# LRRC39 – leucine rich repeat containing 39, Sus scrofa

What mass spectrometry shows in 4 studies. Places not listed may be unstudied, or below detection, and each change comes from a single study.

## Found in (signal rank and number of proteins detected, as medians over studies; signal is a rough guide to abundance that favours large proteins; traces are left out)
  skeletal muscle — #1200 of 3000 (1 study)
  right ventricle — #1900 of 5000 (1 study)
  fermented sausage (Sus scrofa with Lactococcus lactis) — #1300 of 1900 (1 study)
  left ventricle — #2200 of 5000 (1 study)
  longissimus dorsi muscle — #2200 of 5100 (1 study)

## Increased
  6 months vs 0 months old, small-body Lijiang pigs [longissimus dorsi muscle of small-body Lijiang pigs]: 2.1x (n=3)

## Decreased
  Duchenne muscular dystrophy model (DMD exon 52 deletion) vs wild type [skeletal muscle (tibialis cranialis) of 3.5-month-old pigs]: 1.7x (n=3)

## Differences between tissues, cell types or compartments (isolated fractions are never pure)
  right atrium vs right ventricle [heart tissue biopsies of pigs]: 7.4x lower (n=3)